## PG 20:4_22:6

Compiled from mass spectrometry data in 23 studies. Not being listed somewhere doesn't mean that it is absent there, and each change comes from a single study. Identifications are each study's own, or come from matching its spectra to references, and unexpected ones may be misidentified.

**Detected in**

liver (Mus musculus) | 3 studies
left ventricle (Homo sapiens) | 2 studies
basal ganglia (Mus musculus) | 2 studies
cerebellum (Mus musculus) | 2 studies
cerebral cortex (Mus musculus) | 2 studies
hippocampus (Mus musculus) | 2 studies
hypothalamus (Mus musculus) | 2 studies
medulla (Mus musculus) | 2 studies
midbrain (Mus musculus) | 2 studies
olfactory bulb (Mus musculus) | 2 studies
pons (Mus musculus) | 2 studies
thalamus (Mus musculus) | 2 studies
17CM98 cells (Canis lupus familiaris) | 1 study
Abram cells (Canis lupus familiaris) | 1 study
Angus cells (Canis lupus familiaris) | 1 study
CML6M cells (Canis lupus familiaris) | 1 study
CMT12 cells (Canis lupus familiaris) | 1 study
CMT27 cells (Canis lupus familiaris) | 1 study
DH82 cells (Canis lupus familiaris) | 1 study
Den-HSA cells (Canis lupus familiaris) | 1 study
Gracie cells (Canis lupus familiaris) | 1 study
HMPOS cells (Canis lupus familiaris) | 1 study
Nike cells (Canis lupus familiaris) | 1 study
OS24 cells (Canis lupus familiaris) | 1 study
OSA8 cells (Canis lupus familiaris) | 1 study
PARKS cells (Canis lupus familiaris) | 1 study
Tyler1 cells (Canis lupus familiaris) | 1 study
Yamane cells (Canis lupus familiaris) | 1 study
skeletal muscle (Danio rerio) | 1 study
A549 cells (Homo sapiens) | 1 study
A549 cells (Homo sapiens with Rickettsia parkeri) | 1 study
hippocampus (Homo sapiens) | 1 study
U2OS cells (Homo sapiens) | 1 study
RCC4 cells (Homo sapiens) | 1 study
MCF10A cells (Homo sapiens) | 1 study
adrenal gland (Mus musculus) | 1 study
brain (Mus musculus) | 1 study
feces (Mus musculus) | 1 study
kidney (Mus musculus) | 1 study
small intestine (Mus musculus) | 1 study
testis (Mus musculus) | 1 study
retina (Mus musculus) | 1 study
ear skin (Mus musculus) | 1 study
lung airways (Mus musculus) | 1 study
lung (Mus musculus) | 1 study
lung (Mus musculus with Mycobacterium tuberculosis) | 1 study
adipose tissue (Mus musculus) | 1 study
heart (Mus musculus) | 1 study
liver tumor (Mus musculus) | 1 study
kidney (Rattus norvegicus) | 1 study
liver (Rattus norvegicus) | 1 study

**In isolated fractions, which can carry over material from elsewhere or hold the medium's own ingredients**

heart, mitochondria (Mus musculus) | 1 study
skeletal muscle, mitochondria (Mus musculus) | 1 study

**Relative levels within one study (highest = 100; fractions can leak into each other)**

Mus musculus: basal ganglia 100, hypothalamus 98, cerebral cortex 98, olfactory bulb 94, down to cerebellum 40

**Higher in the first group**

cerebellum of male and female C57BL/6NCrl mice; 16 weeks vs 3 weeks old: 1.6× (n=16)
ear skin of mice at 10 weeks of age; Spade vs wild type at 10 weeks: 3.4× (n=3)
lung of adult female BALB/c mice; 4 weeks after Mycobacterium tuberculosis infection vs uninfected: 1.7× (n=6)
lung of adult female BALB/c mice; 12 weeks after Mycobacterium tuberculosis infection vs uninfected: 4× (n=5)
microdissected lung airways of adult female BALB/c mice; house dust mite sensitization vs saline, filtered air: 2.3× (n=8)
microdissected lung airways of adult male BALB/c mice; house dust mite sensitization vs saline, filtered air: 2.1× (n=8)
human MCF-10A mammary epithelial cells; omega-6/omega-3 ratio 10:1 vs 1:1 supplementation, in PIK3CA H1047R/+ cells: 3.2× (n=5)

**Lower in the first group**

adrenal gland of 8-10 week old male C57BL/6J mice; Fads2 knockout vs wild type: 6.7× (n=3)
brain of 8-10 week old male C57BL/6J mice; Fads2 knockout vs wild type: 4.4× (n=3)
kidney of 8-10 week old male C57BL/6J mice; Fads2 knockout vs wild type: 2.6× (n=3)
small intestine of 8-10 week old male C57BL/6J mice; Fads2 knockout vs wild type: 8× (n=3)
testis of 8-10 week old male C57BL/6J mice; Fads2 knockout vs wild type: 2.7× (n=3)

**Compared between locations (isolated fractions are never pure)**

Mus musculus; cerebellum vs cerebral cortex, both 16 weeks old: 3.1× lower (n=16)
brain regions of 92-week-old wild-type C57BL/6N mice; cerebellum vs cerebral cortex: 2.3× lower (n=16)